Schizosaccharomyces pombe tif212, Probable eukaryotic translation initiation factor 2 subunit beta

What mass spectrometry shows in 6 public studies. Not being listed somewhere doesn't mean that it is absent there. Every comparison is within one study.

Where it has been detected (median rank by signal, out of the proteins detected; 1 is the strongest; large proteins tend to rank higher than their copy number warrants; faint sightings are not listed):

- cultured cells | rank 330 of 1800 (4 studies, 240 to 430)

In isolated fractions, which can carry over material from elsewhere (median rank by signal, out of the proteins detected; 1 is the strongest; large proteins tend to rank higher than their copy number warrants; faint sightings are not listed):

- cultured cells, culture medium | rank 120 of 2800 (1 study)

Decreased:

- Schizosaccharomyces pombe whole-cell lysates | phosphate-free medium for 4 h vs before starvation | 1.4×
- Schizosaccharomyces pombe whole-cell lysates | phosphate-free medium for 8 h vs before starvation | 1.9×
- Schizosaccharomyces pombe whole-cell lysates | phosphate-free medium for 12 h vs before starvation | 2.4×
- Schizosaccharomyces pombe whole-cell lysates | phosphate-free medium for 24 h vs before starvation | 3.5×
- culture medium of Schizosaccharomyces pombe cells grown in defined synthetic medium for 12 h | phosphate starvation for 12 h vs phosphate-replete medium | 2.3× (n=3)